Title: TRIM9 proximity interactome (BioID) in cultured mouse embryonic cortical neurons

Cortical neurons from embryonic day 15.5 mouse brains were cultured and infected with a herpes simplex virus vector expressing TRIM9 fused to the promiscuous biotin ligase BirA*. The control vector expressed BirA* alone. After biotin was added, biotinylated proteins were captured on streptavidin beads. TRIM9 is a brain-enriched E3 ubiquitin ligase that regulates axon guidance and exocytosis; the bait lacks its RING domain, so it cannot ubiquitinate and degrade the proteins it labels.

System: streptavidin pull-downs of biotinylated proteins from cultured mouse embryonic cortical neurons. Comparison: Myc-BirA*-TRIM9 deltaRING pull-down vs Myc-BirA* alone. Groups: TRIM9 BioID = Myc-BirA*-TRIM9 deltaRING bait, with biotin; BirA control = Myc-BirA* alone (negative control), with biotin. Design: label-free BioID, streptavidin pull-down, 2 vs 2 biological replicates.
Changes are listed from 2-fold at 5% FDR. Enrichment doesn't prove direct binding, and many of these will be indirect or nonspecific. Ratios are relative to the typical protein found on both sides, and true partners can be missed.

Of 1282 proteins tested, 122 were enriched.

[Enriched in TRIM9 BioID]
* Trim9, E3 ubiquitin-protein ligase TRIM9 [Q8C7M3] — 30000-fold, 2/2 agree
* Cep170b, Centrosomal protein of 170 kDa protein B [Q80U49] — 20-fold, 2/2 agree
* Evl, Ena/VASP-like protein [P70429] — 19-fold, 2/2 agree
* Luzp1, Leucine zipper protein 1 [Q8R4U7] — 17-fold, 2/2 agree
* Vasp, Vasodilator-stimulated phosphoprotein [P70460] — 17-fold, 2/2 agree
* Phldb1, Pleckstrin homology-like domain family B member 1 [Q6PDH0] — 16-fold, 2/2 agree
* Cep131, Centrosomal protein of 131 kDa [Q62036] — 15-fold, 2/2 agree
* Plppr3, Phospholipid phosphatase-related protein type 3 [Q7TPB0] — 13-fold, 2/2 agree
* Enah, Protein enabled homolog [Q03173] — 12-fold, 2/2 agree
* Tax1bp1, Tax1-binding protein 1 homolog [Q3UKC1] — 11-fold, 2/2 agree
* Znf598, E3 ubiquitin-protein ligase ZNF598 [Q80YR4] — 10-fold, 2/2 agree
* Smg6, Telomerase-binding protein EST1A [P61406] — 8.3-fold, 2/2 agree
* Ctnnd2, Catenin delta-2 [O35927] — 7.8-fold, 2/2 agree
* Plppr4, Phospholipid phosphatase-related protein type 4 [Q7TME0] — 7.6-fold, 2/2 agree
* Arrb2, Beta-arrestin-2 [Q91YI4] — 7.4-fold, 2/2 agree
* Syngap1, Ras/Rap GTPase-activating protein SynGAP [F6SEU4] — 7.1-fold, 2/2 agree
* Sipa1l1, Signal-induced proliferation-associated 1-like protein 1 [Q8C0T5] — 5.8-fold, 2/2 agree
* Clip2, CAP-Gly domain-containing linker protein 2 [Q9Z0H8] — 5.7-fold, 2/2 agree
* Sipa1l3, Signal-induced proliferation-associated 1-like protein 3 [G3X9J0] — 5.6-fold, 2/2 agree
* Grip1, Glutamate receptor-interacting protein 1 [Q925T6] — 5.6-fold, 2/2 agree
* Cyld, Ubiquitin carboxyl-terminal hydrolase CYLD [Q80TQ2] — 5.3-fold, 2/2 agree
* Tab1, TGF-beta-activated kinase 1 and MAP3K7-binding protein 1 [Q8CF89] — 5-fold, 2/2 agree
* Dlg4, Disks large homolog 4 [Q62108] — 4.9-fold, 2/2 agree
* Cnksr2, Connector enhancer of kinase suppressor of ras 2 [Q80YA9] — 4.8-fold, 2/2 agree
* Sh3pxd2b, SH3 and PX domain-containing protein 2B [A2AAY5] — 4.6-fold, 2/2 agree
* Tanc2, Protein TANC2 [A2A690] — 4.5-fold, 2/2 agree
* Tab3, TGF-beta-activated kinase 1 and MAP3K7-binding protein 3 [Q571K4] — 4.5-fold, 2/2 agree
* Wwc2, Protein WWC2 [Q6NXJ0] — 4.4-fold, 2/2 agree
* Map3k7, Mitogen-activated protein kinase kinase kinase 7 [Q62073] — 4.2-fold, 2/2 agree
* Erc2, ERC protein 2 [Q6PH08] — 4.1-fold, 2/2 agree
* Ppih, Peptidyl-prolyl cis-trans isomerase H [Q9D868] — 4-fold, 2/2 agree
* Prrc2b, Protein PRRC2B [Q7TPM1] — 3.9-fold, 2/2 agree
* Cblb, E3 ubiquitin-protein ligase CBL-B [Q3TTA7] — 3.9-fold, 2/2 agree
* Arhgap39, Rho GTPase-activating protein 39 [P59281] — 3.9-fold, 2/2 agree
* Bicd2, Protein bicaudal D homolog 2 [Q921C5] — 3.7-fold, 2/2 agree
* Afap1, Actin filament-associated protein 1 [Q80YS6] — 3.7-fold, 2/2 agree
* Pxn, Paxillin [Q8VI36] — 3.7-fold, 2/2 agree
* Sorbs1, Sorbin and SH3 domain-containing protein 1 [Q62417] — 3.7-fold, 2/2 agree
* Smg7, Nonsense-mediated mRNA decay factor SMG7 [Q5RJH6] — 3.6-fold, 2/2 agree
* Sipa1l2, Signal-induced proliferation-associated 1-like protein 2 [Q80TE4] — 3.6-fold, 2/2 agree
* Shoc2, Leucine-rich repeat protein SHOC-2 [O88520] — 3.6-fold, 2/2 agree
* Vdac1, Non-selective voltage-gated ion channel VDAC1 [Q60932] — 3.6-fold, 2/2 agree
* Stoml2, Stomatin-like protein 2, mitochondrial [Q99JB2] — 3.6-fold, 2/2 agree
* Gnb2, Guanine nucleotide-binding protein G(I)/G(S)/G(T) subunit beta-2 [P62880] — 3.5-fold, 2/2 agree
* Farsa, Phenylalanine--tRNA ligase alpha subunit [Q8C0C7] — 3.5-fold, 2/2 agree
* Mtco2, Cytochrome c oxidase subunit 2 [P00405] — 3.5-fold, 2/2 agree
* Vdac3, Non-selective voltage-gated ion channel VDAC3 [Q60931] — 3.4-fold, 2/2 agree
* Sfxn1, Sideroflexin-1 [Q99JR1] — 3.4-fold, 2/2 agree
* Cds2, Phosphatidate cytidylyltransferase 2 [Q99L43] — 3.3-fold, 2/2 agree
* Ppfia2, Liprin-alpha-2 [Q8BSS9] — 3.3-fold, 2/2 agree
* Dlg3, Disks large homolog 3 [P70175] — 3.3-fold, 2/2 agree
* Sh3rf1, E3 ubiquitin-protein ligase SH3RF1 [Q69ZI1] — 3.3-fold, 2/2 agree
* Tomm40, Mitochondrial import receptor subunit TOM40 homolog [Q9QYA2] — 3.2-fold, 2/2 agree
* Eif4enif1, Eukaryotic translation initiation factor 4E transporter [Q9EST3] — 3.2-fold, 2/2 agree
* Cpeb4, Cytoplasmic polyadenylation element-binding protein 4 [Q7TN98] — 3.2-fold, 2/2 agree
* Pex5, Peroxisomal targeting signal 1 receptor [O09012] — 3.2-fold, 2/2 agree
* Vps52, Vacuolar protein sorting-associated protein 52 homolog [Q8C754] — 3.1-fold, 2/2 agree
* Ppfia3, Liprin-alpha-3 [P60469] — 3.1-fold, 2/2 agree
* Tdrd3, Tudor domain-containing protein 3 [Q91W18] — 3.1-fold, 2/2 agree
* Agap1, Arf-GAP with GTPase, ANK repeat and PH domain-containing protein 1 [Q8BXK8] — 3.1-fold, 2/2 agree
* Dip2b, Disco-interacting protein 2 homolog B [Q3UH60] — 3-fold, 2/2 agree
* Ptrh2, Peptidyl-tRNA hydrolase 2, mitochondrial [Q8R2Y8] — 3-fold, 2/2 agree
* Gnb1, Guanine nucleotide-binding protein G(I)/G(S)/G(T) subunit beta-1 [P62874] — 3-fold, 2/2 agree
* Immt, MICOS complex subunit Mic60 [Q8CAQ8] — 3-fold, 2/2 agree
* Cdipt, CDP-diacylglycerol--inositol 3-phosphatidyltransferase [Q8VDP6] — 3-fold, 2/2 agree
* Srgap1, SLIT-ROBO Rho GTPase-activating protein 1 [Q91Z69] — 2.9-fold, 2/2 agree
* Mb21d2, Nucleotidyltransferase MB21D2 [Q8C525] — 2.9-fold, 2/2 agree
* Tubb5, Tubulin beta-5 chain [P99024] — 2.8-fold, 2/2 agree
* Tnrc6c, Trinucleotide repeat-containing gene 6C protein [Q3UHC0] — 2.8-fold, 2/2 agree
* Dctn5, Dynactin subunit 5 [Q9QZB9] — 2.8-fold, 2/2 agree
* Idh3g, Isocitrate dehydrogenase [NAD] subunit gamma 1, mitochondrial [P70404] — 2.8-fold, 2/2 agree
* Smu1, WD40 repeat-containing protein SMU1 [Q3UKJ7] — 2.7-fold, 2/2 agree
* Pacs1, Phosphofurin acidic cluster sorting protein 1 [Q8K212] — 2.7-fold, 2/2 agree
* Mex3d, RNA-binding protein MEX3D [Q3UE17] — 2.7-fold, 2/2 agree
* Rtn3, Reticulon-3 [Q9ES97] — 2.7-fold, 2/2 agree
* Tnik, Traf2 and NCK-interacting protein kinase [P83510] — 2.6-fold, 2/2 agree
* Ddx3x/D1Pas1, ATP-dependent RNA helicase DDX3X [Q62167] — 2.6-fold, 2/2 agree
* Snap47, Synaptosomal-associated protein 47 [Q8R570] — 2.6-fold, 2/2 agree
* Rpl12, Large ribosomal subunit protein uL11 [P35979] — 2.6-fold, 2/2 agree
* U2af2, Splicing factor U2AF 65 kDa subunit [P26369] — 2.6-fold, 2/2 agree
* Ywhae, 14-3-3 protein epsilon [P62259] — 2.6-fold, 2/2 agree
* Ddx6, Probable ATP-dependent RNA helicase DDX6 [P54823] — 2.6-fold, 2/2 agree
* Dip2a, Disco-interacting protein 2 homolog A [Q8BWT5] — 2.6-fold, 2/2 agree
* U2af1, Splicing factor U2AF 35 kDa subunit [Q9D883] — 2.5-fold, 2/2 agree
* Lrrc40, Leucine-rich repeat-containing protein 40 [Q9CRC8] — 2.5-fold, 2/2 agree
* Mtch1, Mitochondrial carrier homolog 1 [Q791T5] — 2.5-fold, 2/2 agree
* Eif2s2, Eukaryotic translation initiation factor 2 subunit 2 [Q99L45] — 2.5-fold, 2/2 agree
* Ankfy1, Rabankyrin-5 [Q810B6] — 2.5-fold, 2/2 agree
* Pgap1, GPI inositol-deacylase [Q3UUQ7] — 2.5-fold, 2/2 agree
* Pak5, Serine/threonine-protein kinase PAK 5 [Q8C015] — 2.5-fold, 2/2 agree
* Gkap1, G kinase-anchoring protein 1 [Q9JMB0] — 2.5-fold, 2/2 agree
* Ppp6r2, Serine/threonine-protein phosphatase 6 regulatory subunit 2 [Q8R3Q2] — 2.4-fold, 2/2 agree
* Ptk2, Focal adhesion kinase 1 [P34152] — 2.4-fold, 2/2 agree
* Abcd3, ATP-binding cassette sub-family D member 3 [P55096] — 2.4-fold, 2/2 agree
* Srcin1, SRC kinase signaling inhibitor 1 [Q9QWI6] — 2.4-fold, 2/2 agree
* Dvl1, Segment polarity protein dishevelled homolog DVL-1 [P51141] — 2.4-fold, 2/2 agree
* Hsdl1, Inactive hydroxysteroid dehydrogenase-like protein 1 [Q8BTX9] — 2.4-fold, 2/2 agree
* Sdha, Succinate dehydrogenase [ubiquinone] flavoprotein subunit, mitochondrial [Q8K2B3] — 2.4-fold, 2/2 agree
* Ythdf1, YTH domain-containing family protein 1 [P59326] — 2.4-fold, 2/2 agree
* Map4k4, Mitogen-activated protein kinase kinase kinase kinase 4 [P97820] — 2.4-fold, 2/2 agree
* Hnrnpa0, Heterogeneous nuclear ribonucleoprotein A0 [Q9CX86] — 2.3-fold, 2/2 agree
* Ap1m1, AP-1 complex subunit mu-1 [P35585] — 2.3-fold, 2/2 agree
* Rpap3, RNA polymerase II-associated protein 3 [Q9D706] — 2.3-fold, 2/2 agree
* Trim67, Tripartite motif-containing protein 67 [Q505D9] — 2.2-fold, 2/2 agree
* Hacd3, Very-long-chain (3R)-3-hydroxyacyl-CoA dehydratase 3 [Q8K2C9] — 2.2-fold, 2/2 agree
* Top3b, DNA topoisomerase 3-beta-1 [Q9Z321] — 2.2-fold, 2/2 agree
* Arhgap32, Rho GTPase-activating protein 32 [Q811P8] — 2.2-fold, 2/2 agree
* Tnrc6b, Trinucleotide repeat-containing gene 6B protein [Q8BKI2] — 2.2-fold, 2/2 agree
* Ythdf3, YTH domain-containing family protein 3 [Q8BYK6] — 2.2-fold, 2/2 agree
* Gpsm1, G-protein-signaling modulator 1 [Q6IR34] — 2.2-fold, 2/2 agree
* Plaa, Phospholipase A-2-activating protein [P27612] — 2.2-fold, 2/2 agree
* Crk, Adapter molecule crk [Q64010] — 2.1-fold, 2/2 agree
* Ppp1ca, Serine/threonine-protein phosphatase PP1-alpha catalytic subunit [P62137] — 2.1-fold, 2/2 agree
* Rps9, Small ribosomal subunit protein uS4 [Q6ZWN5] — 2.1-fold, 2/2 agree
* Arfgap2, ADP-ribosylation factor GTPase-activating protein 2 [Q99K28] — 2.1-fold, 2/2 agree
* Mtch2, Mitochondrial carrier homolog 2 [Q791V5] — 2.1-fold, 2/2 agree
* Erc1, ELKS/Rab6-interacting/CAST family member 1 [Q99MI1] — 2.1-fold, 2/2 agree
* Sorbs2, Sorbin and SH3 domain-containing protein 2 [Q3UTJ2] — 2.1-fold, 2/2 agree
* Dpysl5, Dihydropyrimidinase-related protein 5 [Q9EQF6] — 2-fold, 2/2 agree
* Ctnnd1, Catenin delta-1 [P30999] — 2-fold, 2/2 agree
* Idh2, Isocitrate dehydrogenase [NADP], mitochondrial [P54071] — 2-fold, 2/2 agree
* Bcr, Breakpoint cluster region protein [Q6PAJ1] — 2-fold, 2/2 agree

Near the top are all three Ena/VASP actin polymerases (Vasp, Evl, Enah), including the established TRIM9 partner Vasp, together with postsynaptic scaffolds and signalling proteins such as Dlg4, Syngap1, Cnksr2 and Sipa1l1. Components of the TAK1 signalling complex (Map3k7, Tab1, Tab3) and the deubiquitinase Cyld are also enriched. BioID labels proteins within a few nanometres of the bait, so enrichment marks proximity and not necessarily direct binding.